CHLRE_12g498500v5 PDZ domain-containing protein, Chlamydomonas reinhardtii

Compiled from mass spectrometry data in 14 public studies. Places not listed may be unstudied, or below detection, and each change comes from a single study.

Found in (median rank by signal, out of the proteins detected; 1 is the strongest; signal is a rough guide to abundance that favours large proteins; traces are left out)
cultured cells [#680 of 2600 (12 studies, middle half 460 to 850)]

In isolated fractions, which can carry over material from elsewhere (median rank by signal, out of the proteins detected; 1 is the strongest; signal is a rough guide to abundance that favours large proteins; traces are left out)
cultured cells, thylakoids [#510 of 2200 (1 study)]

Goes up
very low CO2 (24 h) vs high CO2, in wild type [Chlamydomonas reinhardtii CC-4349 cells grown photoautotrophically]: 1.9-fold (n=6)

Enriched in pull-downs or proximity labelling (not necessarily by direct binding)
uL5c-HA pull-down vs untagged control, both at 25 °C [anti-HA pull-downs of plastid ribosomes (uL5c-HA) from Chlamydomonas reinhardtii CC-1690 cells vs anti-HA pull-downs from Chlamydomonas reinhardtii CC-1690 cells without HA-tagged protein]: 11-fold (n=3)
uL5c-HA pull-down vs untagged control, both after 15 min at 40 °C [anti-HA pull-downs of plastid ribosomes (uL5c-HA) from Chlamydomonas reinhardtii CC-1690 cells vs anti-HA pull-downs from Chlamydomonas reinhardtii CC-1690 cells without HA-tagged protein]: 8.8-fold (n=3)
uL5c-HA pull-down vs untagged control, both after 180 min at 40 °C [anti-HA pull-downs of plastid ribosomes (uL5c-HA) from Chlamydomonas reinhardtii CC-1690 cells vs anti-HA pull-downs from Chlamydomonas reinhardtii CC-1690 cells without HA-tagged protein]: 24-fold (n=3)